GUSB (Beta-glucuronidase) in Homo sapiens (entries 1 to 250 of 752)

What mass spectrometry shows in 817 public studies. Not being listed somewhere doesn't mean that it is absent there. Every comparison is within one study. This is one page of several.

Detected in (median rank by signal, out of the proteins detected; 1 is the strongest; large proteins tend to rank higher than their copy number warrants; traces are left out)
prostate cancer organoids [#270 of 7100 (1 study)]
choroid plexus organoids [#260 of 6300 (1 study)]
skin mast cells [#210 of 2900 (1 study)]
adipose tissue mast cells [#220 of 3000 (1 study)]
primary hepatocytes [#360 of 5400 (2 studies, 270 to 450)]
urine [#210 of 1500 (9 studies, middle half 200 to 280)]
iPSC-derived microglia [#420 of 4800 (4 studies, 140 to 3200)]
pelvis [#480 of 5400 (1 study)]
articular chondrocytes [#600 of 7200 (1 study)]
rectal cancer [#460 of 4000 (1 study)]
retinal pigment epithelium [#650 of 7100 (1 study)]
AML blasts [#600 of 5800 (2 studies, 550 to 640)]
skin tumor [#660 of 6500 (1 study)]
sputum [#360 of 1800 (3 studies, 340 to 1100)]
prostate tumor orthograft (Homo sapiens with Mus musculus) [#460 of 3000 (1 study)]
vertebra [#640 of 5700 (1 study)]
skull [#550 of 4200 (2 studies, 520 to 590)]
AMO-1 cells [#630 of 5300 (1 study)]
feces [#220 of 610 (1 study)]
peripheral blood AML blasts [#660 of 5500 (1 study)]
hepatocytes [#540 of 3500 (7 studies, 460 to 1100)]
blood neutrophils [#550 of 3500 (10 studies, middle half 450 to 620)]
vertebral bone marrow [#270 of 760 (1 study)]
cultured adipocytes [#770 of 6000 (1 study)]
cartilage chondrocytes [#560 of 3100 (1 study)]
liver spheroids [#770 of 5900 (1 study)]
liver [#720 of 4700 (18 studies, middle half 600 to 1000)]
monocytes (Homo sapiens with Zika virus) [#560 of 2800 (1 study)]
pancreatic neuroendocrine neoplasm [#880 of 7000 (1 study)]
iPSC-derived macrophages [#710 of 4500 (4 studies, 610 to 2200)]
vertebra bone marrow [#780 of 5400 (1 study)]
pancreatic tumor [#930 of 7600 (3 studies, 840 to 1700)]
Hep3B2.1-7 cells [#870 of 6600 (1 study)]
metastatic pancreatic ductal adenocarcinoma tumor [#890 of 7000 (1 study)]
lung adenocarcinoma cells [#810 of 5600 (3 studies, 660 to 3600)]
peripheral blood leukemia cells [#840 of 5600 (3 studies, 700 to 870)]
TT cells [#1100 of 8100 (1 study)]
prostate [#820 of 4700 (2 studies, 790 to 840)]
HepaRG cells [#540 of 2000 (2 studies, 480 to 600)]
macrophages [#730 of 3600 (2 studies, 250 to 1200)]
SK-BR-3 cells [#910 of 5600 (1 study)]
midbrain organoids [#980 of 6300 (1 study)]
stool [#240 of 370 (1 study)]
pelvis bone marrow [#920 of 5500 (1 study)]
neutrophils [#690 of 3100 (4 studies, 440 to 860)]
breast [#970 of 5900 (3 studies, 520 to 1100)]
CD8+ T cell clones [#680 of 2800 (1 study)]
peripheral blood mononuclear cells [#1000 of 6100 (4 studies, 770 to 1600)]
Huh7 cells (Homo sapiens with MERS coronavirus) [#1100 of 6900 (1 study)]
liver metastasis [#1100 of 7000 (1 study)]
intestinal organoid monolayers (Homo sapiens with microbial community) [#1000 of 6300 (1 study)]
hepatocyte spheroids [#730 of 3200 (3 studies, 460 to 780)]
carotid atherosclerotic plaque [#880 of 4400 (1 study)]
pericytes [#1100 of 6500 (1 study)]
3D bone model [#780 of 3300 (1 study)]
CD34+ bone marrow cells [#870 of 4100 (1 study)]
mature scar [#520 of 1400 (1 study)]
nasal mucosa [#870 of 4000 (1 study)]
temporal artery [#900 of 4200 (1 study)]
AML cells [#1000 of 5400 (2 studies, 770 to 1300)]
microglia [#1200 of 7200 (1 study)]
VCaP cells [#1200 of 6300 (2 studies, 900 to 1400)]
OMM2.5 cells [#850 of 3400 (1 study)]
head and neck squamous cell carcinoma tumor [#1400 of 9200 (1 study)]
bone marrow [#930 of 3800 (2 studies, 800 to 1100)]
HMy2.C1R cells [#1300 of 7700 (1 study)]
SaOS-2 cells [#1100 of 5400 (2 studies, 400 to 1800)]
uterine fluid [#760 of 2400 (1 study)]
kidney tubulointerstitium [#1300 of 6800 (1 study)]
medulloblastoma [#1400 of 8200 (1 study)]
ovarian carcinoma [#1000 of 4400 (1 study)]
intestine [#800 of 2600 (1 study)]
occipital artery [#1000 of 4200 (1 study)]
colon goblet cells [#1300 of 6800 (1 study)]
medulloblastoma tumor [#1500 of 8300 (1 study)]
HBLAK cells [#790 of 2400 (1 study)]
breast tumor [#1000 of 4100 (7 studies, 280 to 1600)]
pericytes (Homo sapiens with Severe acute respiratory syndrome coronavirus 2) [#1300 of 6500 (1 study)]
transplanted colon organoids [#1100 of 4700 (1 study)]
pericytes (Homo sapiens with Human immunodeficiency virus 1 with Severe acute respiratory syndrome coronavirus 2) [#1300 of 6500 (1 study)]
ovarian tumor [#1400 of 7300 (3 studies, 900 to 2200)]
lymph node perfusate [#640 of 1500 (1 study)]
monocyte-derived macrophages [#1200 of 5000 (8 studies, middle half 800 to 2700)]
colorectal tumor [#1200 of 5100 (4 studies, 1100 to 3000)]
skull bone marrow [#1100 of 4300 (1 study)]
melanoma [#1500 of 7300 (3 studies, 990 to 1500)]
bile duct [#1200 of 4600 (1 study)]
pancreatic stroma [#1300 of 5300 (1 study)]
ReN-derived astrocytes [#830 of 2300 (1 study)]
blood outgrowth endothelial cells [#1600 of 8300 (1 study)]
monocytes [#930 of 2800 (3 studies, 460 to 1900)]
lung tumor [#1300 of 5700 (4 studies, 890 to 1700)]
LNCaP cells [#1400 of 6000 (7 studies, 640 to 3400)]
Huh7 cells (Homo sapiens with SARS coronavirus) [#1400 of 6500 (1 study)]
DKFZ-BT66 cells [#1300 of 5700 (1 study)]
patient-derived glioblastoma cells [#1100 of 4100 (1 study)]
ARPE-19 cells [#1400 of 6600 (2 studies, 1300 to 1600)]
CD4+CCR6+ T cells [#1300 of 5000 (1 study)]
nasal epithelium ALI culture [#1200 of 4300 (1 study)]
nasal epithelium ALI culture (Homo sapiens with Severe acute respiratory syndrome coronavirus 2) [#1200 of 4300 (1 study)]
Mono-Mac-6 cells [#1400 of 6000 (1 study)]
pancreas [#1400 of 6200 (3 studies, 1400 to 1900)]
T47D cells [#1200 of 4300 (8 studies, middle half 970 to 1300)]
Huh7 cells (Homo sapiens with Severe acute respiratory syndrome coronavirus 2) [#1600 of 7600 (1 study)]
leukemic stem/progenitor cells [#1600 of 7800 (1 study)]
GSC456 glioblastoma stem cells [#1500 of 7000 (1 study)]
colon [#1200 of 4400 (6 studies, 980 to 4400)]
liver endothelial cells [#1700 of 8400 (1 study)]
thyroid [#820 of 1900 (1 study)]
DAOY cells [#1600 of 7000 (1 study)]
ML-2 cells [#1400 of 5800 (1 study)]
CD4+ T cells [#1700 of 7700 (3 studies, 1500 to 4200)]
esophagus [#1300 of 4600 (2 studies, 910 to 1700)]
LGG275 astrocytoma cells [#1400 of 5300 (1 study)]
seminal plasma [#530 of 780 (1 study)]
adrenal gland [#1600 of 6900 (2 studies, 1400 to 1800)]
kidney tubular epithelial cells [#1900 of 9200 (1 study)]
MM6 cells [#1500 of 5900 (1 study)]
thyroid gland [#1300 of 4100 (2 studies, 1100 to 1400)]
COR-L24 cells [#1800 of 8500 (1 study)]
Capan-2 cells [#1400 of 4900 (1 study)]
enteroids [#1600 of 6300 (1 study)]
bronchoalveolar lavage fluid [#890 of 2000 (3 studies, 880 to 1200)]
semen [#710 of 1300 (2 studies, 490 to 930)]
THP-1 macrophages [#1400 of 5200 (6 studies, 1100 to 3000)]
glioma stem cells [#1900 of 8500 (2 studies, 1300 to 2400)]
intestinal epithelial cell monolayers [#1500 of 5500 (1 study)]
patient-derived tumoroids [#1700 of 6600 (1 study)]
sweat [#620 of 920 (2 studies, 590 to 660)]
kidney cortex [#1400 of 4600 (2 studies, 1100 to 1800)]
hepatocyte-like cells [#1200 of 3300 (1 study)]
SET-2 cells [#1600 of 5900 (1 study)]
intermediate monocytes [#1400 of 4100 (1 study)]
synovial fibroblasts [#1700 of 6000 (1 study)]
astrocytes [#1600 of 5600 (1 study)]
MM.1S cells [#1600 of 5900 (7 studies, 380 to 3600)]
cardiac endothelial cells [#2000 of 8400 (1 study)]
pancreatic β-like cell spheroids [#1100 of 2400 (1 study)]
lung alveoli [#890 of 1700 (1 study)]
RT-112 cells [#1100 of 2600 (1 study)]
ME-1 cells [#1700 of 5800 (1 study)]
colon mucosa [#1400 of 4200 (3 studies, 1400 to 1600)]
podocytes [#1100 of 2400 (1 study)]
lung [#1600 of 5300 (6 studies, 590 to 6000)]
sonicate fluid [#1200 of 2700 (1 study)]
SNU-423 cells [#1800 of 6600 (1 study)]
CD3+ T cells [#1200 of 3100 (1 study)]
endothelial colony forming cells [#2000 of 8300 (1 study)]
skeletal muscle fibers [#1300 of 3200 (1 study)]
NCI-H660 cells [#2200 of 9500 (1 study)]
aqueous humor [#810 of 1300 (2 studies, 370 to 1300)]
meninges [#1300 of 3100 (1 study)]
jejunal mucosa [#1800 of 6400 (1 study)]
Kasumi-1 cells [#1500 of 4500 (3 studies, 1100 to 2600)]
platelets [#1300 of 3500 (3 studies, 1200 to 1600)]
kidney [#1300 of 3200 (7 studies, 840 to 2700)]
fibroblastic foci [#820 of 1300 (1 study)]
synovial membrane [#1900 of 7000 (1 study)]
RERF-LC-KJ cells [#1300 of 3300 (1 study)]
low-grade serous ovarian cancer cells [#1300 of 3400 (1 study)]
olfactory mucosa [#1300 of 3300 (1 study)]
skin [#1400 of 3600 (8 studies, middle half 1000 to 1600)]
pleura [#1700 of 5500 (1 study)]
RPMI-8226 cells [#1600 of 4900 (3 studies, 800 to 2300)]
CD8+ T cells [#1100 of 2400 (2 studies, 920 to 1300)]
U251 cells [#1900 of 6600 (2 studies, 1300 to 2500)]
pluripotent stem cells [#1700 of 5600 (1 study)]
colon organoids [#1700 of 5400 (2 studies, 1100 to 2400)]
OCI-AML5 cells [#1800 of 5900 (1 study)]
astrocytes (Homo sapiens with Human immunodeficiency virus 1 with Severe acute respiratory syndrome coronavirus 2) [#1800 of 5600 (1 study)]
bile [#1100 of 2000 (2 studies, 760 to 1400)]
EOL-1 cells [#1800 of 5900 (1 study)]
gingival crevicular fluid (Homo sapiens with microbial community) [#1200 of 2500 (1 study)]
mobilized peripheral blood CD34+ cells [#2200 of 8300 (1 study)]
NB4 cells [#1700 of 4900 (2 studies, 970 to 2400)]
MCF7 and T47D cells [#2100 of 7400 (1 study)]
MV4-11 cells [#2000 of 6700 (5 studies, 1700 to 3800)]
pancreatic ductal adenocarcinoma xenograft (Homo sapiens with Mus musculus) [#1300 of 2800 (1 study)]
KMS-34 cells [#1700 of 4700 (1 study)]
cerebral organoids [#2000 of 6500 (6 studies, 320 to 4600)]
kidney tubules [#1700 of 5000 (1 study)]
iPSC-derived retinal pigment epithelium [#2100 of 7600 (1 study)]
bone marrow mesenchymal stromal cells [#1700 of 4800 (2 studies, 1000 to 2400)]
induced neurons [#2000 of 6700 (2 studies, 1100 to 2900)]
lung endothelial cells [#2300 of 8500 (1 study)]
astrocytes (Homo sapiens with Severe acute respiratory syndrome coronavirus 2) [#1800 of 5600 (1 study)]
CaOV3 cells [#1800 of 5000 (1 study)]
kidney endothelial cells [#2300 of 8500 (1 study)]
low-density neutrophils [#1400 of 3200 (1 study)]
exocrine pancreas parenchyma [#1200 of 2500 (1 study)]
tumor [#2000 of 6200 (1 study)]
cervical squamous cell carcinoma cells [#2000 of 6300 (1 study)]
MKN cells [#1200 of 2200 (1 study)]
urinary bladder [#1700 of 4600 (1 study)]
Merkel cell carcinoma xenograft tumor (Homo sapiens with Mus musculus) [#2600 of 11000 (1 study)]
UT-7 cells [#1900 of 5900 (1 study)]
bone marrow plasma cells [#1800 of 4900 (2 studies, 150 to 3400)]
surgical drain fluid [#1000 of 1700 (1 study)]
LS180 cells [#2600 of 11000 (1 study)]
proximal tubular epithelial cells [#2000 of 6400 (1 study)]
iPSC-derived cardiomyocytes [#2000 of 6500 (3 studies, 1800 to 2900)]
CHP-212 cells [#1100 of 1900 (1 study)]
kidney organoids [#1600 of 4200 (1 study)]
bone marrow leukemic blasts [#1200 of 2200 (1 study)]
thrombus [#1100 of 1800 (2 studies, 730 to 1400)]
SIG-M5 cells [#2000 of 5800 (1 study)]
Ishikawa cells [#1600 of 3900 (1 study)]
KG-1 cells [#2000 of 6000 (1 study)]
aortic endothelial cells [#2000 of 6100 (2 studies, 1900 to 2100)]
ileum [#1500 of 3500 (1 study)]
gastric cancer cell lines [#2300 of 7500 (1 study)]
JJN-3 cells [#2400 of 8400 (1 study)]
OVSAHO cells [#1800 of 5000 (1 study)]
gastric tumor tissue [#1000 of 1500 (1 study)]
A-498 cells [#2300 of 7400 (1 study)]
jejunal enteroids [#2200 of 6700 (1 study)]
MOLM-13 cells [#2300 of 7600 (2 studies, 2000 to 2600)]
brain endothelial cells [#2400 of 8500 (1 study)]
dermal fibroblasts [#2000 of 5700 (5 studies, 1700 to 3400)]
tumor-associated macrophages [#1800 of 4700 (2 studies, 1600 to 2000)]
SKM-1 cells [#2100 of 6000 (1 study)]
testis [#1700 of 3900 (2 studies, 1200 to 2100)]
SW1710 cells [#1400 of 2500 (1 study)]
colorectal adenoma [#2000 of 5200 (2 studies, 1700 to 2200)]
differentiated neurons [#1500 of 3200 (1 study)]
subcutaneous adipose tissue [#1900 of 4800 (2 studies, 1600 to 2100)]
stratum corneum [#1600 of 3500 (1 study)]
NCI-H929 cells [#2500 of 8500 (1 study)]
ascending colon [#1300 of 2300 (1 study)]
1411H cells [#1300 of 2100 (1 study)]
H460 cells [#2200 of 6500 (1 study)]
293T cells [#2400 of 7600 (1 study)]
pancreatic duct-like organoids [#1800 of 4200 (1 study)]
prostate cancer cells [#2700 of 9600 (1 study)]
MUTZ-3 cells [#1800 of 4200 (1 study)]
epidermis [#1400 of 2400 (2 studies, 1000 to 1700)]
melanoma tumor [#1400 of 2700 (1 study)]
MDA-MB-231-LM2 cells [#2100 of 5600 (1 study)]
HFFF-TERT fibroblasts (Homo sapiens with Human betaherpesvirus 5) [#2200 of 6200 (1 study)]
valve interstitial cells [#2400 of 7600 (1 study)]
regulatory T cells [#1600 of 3100 (1 study)]
NALM-6 cells [#2500 of 8100 (1 study)]
iPSC-derived cardioids [#1900 of 4600 (1 study)]
MDA-MB-415 cells [#1800 of 4000 (1 study)]
TEX cells [#2300 of 6800 (1 study)]
mesangial cells [#2300 of 6800 (1 study)]
Ewing sarcoma cells [#2400 of 7300 (1 study)]
jejunal enterocytes [#2200 of 6200 (1 study)]
mammary epithelial and breast cancer cell lines [#1900 of 4300 (1 study)]
293T cells (Homo sapiens with Severe acute respiratory syndrome coronavirus 2) [#2500 of 7600 (1 study)]